== SF3B4, Splicing factor 3b subunit 4 in Sus scrofa [F1SDG0] ==

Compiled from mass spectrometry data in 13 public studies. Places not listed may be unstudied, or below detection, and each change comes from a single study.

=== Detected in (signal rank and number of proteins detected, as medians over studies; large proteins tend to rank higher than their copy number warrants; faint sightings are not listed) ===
  peripheral blood mononuclear cells | #1100 of 2800 (1 study)
  pancreatic ductal organoids | #2000 of 8300 (1 study)
  endometrium | #2100 of 5100 (1 study)
  lung | #2300 of 6100 (1 study)
  breast | #1400 of 2200 (1 study)
  liver | #2400 of 5600 (1 study)
  lung lower lobe | #2000 of 3200 (1 study)
  heart left ventricle | #2100 of 3500 (1 study)
  pancreas | #3100 of 6900 (1 study)
  left atrium | #3100 of 5200 (1 study)
  granulosa cells | #2800 of 4300 (1 study)
  right atrium | #3100 of 5200 (1 study)
  right ventricle | #3200 of 5000 (1 study)
  left ventricle | #3300 of 5000 (1 study)
  anterior pituitary cells | #4500 of 6400 (1 study)

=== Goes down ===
  6 months vs 0 months old, large-body Lijiang pigs — longissimus dorsi muscle of large-body Lijiang pigs — 2.4-fold (n=3)